# ATP-binding cassette, sub-family B (MDR/TAP), member 10 (abcb10) in Danio rerio

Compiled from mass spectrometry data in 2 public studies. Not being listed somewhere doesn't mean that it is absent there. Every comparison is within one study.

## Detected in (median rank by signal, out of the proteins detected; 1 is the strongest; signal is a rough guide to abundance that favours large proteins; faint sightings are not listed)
- ventricle  no. 660 of 5000 (1 study)
- atrium  no. 1400 of 5300 (1 study)
- larval trunk  no. 3700 of 6800 (1 study)